## Trypanosoma cruzi TCDM_02978 (Histone H1)

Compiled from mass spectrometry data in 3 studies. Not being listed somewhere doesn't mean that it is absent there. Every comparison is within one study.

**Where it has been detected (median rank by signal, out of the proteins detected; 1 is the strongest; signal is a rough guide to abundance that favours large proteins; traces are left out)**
- cultured cells (Trypanosoma cruzi with Rattus norvegicus) | no. 360 of 3100 (1 study)
- cultured cells | no. 670 of 3200 (3 studies, 490 to 740)

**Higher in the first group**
- Trypanosoma cruzi Sylvio X10 amastigotes purified from infected H9-C2 cardiomyocyte cultures vs Trypanosoma cruzi Sylvio X10 epimastigotes from axenic culture | amastigotes vs epimastigotes | 1.8× (n=4)